SCO2469 – DnaG gene and flanking genes in Streptomyces coelicolor

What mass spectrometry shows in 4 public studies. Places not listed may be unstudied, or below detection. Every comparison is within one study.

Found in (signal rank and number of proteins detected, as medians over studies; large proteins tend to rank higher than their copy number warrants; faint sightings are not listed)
• cultured cells: rank 510 of 1900 (4 studies, 340 to 1200)

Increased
• 65 h vs 33 h after inoculation (after vs before phosphate depletion) — mycelium of Streptomyces coelicolor M1152 from batch fermentations — 3.9-fold (n=3)

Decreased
• M1152 vs M145 at 33 h after inoculation — mycelium of Streptomyces coelicolor M1152 from batch fermentations vs mycelium of Streptomyces coelicolor M145 from batch fermentations — 2-fold (n=3)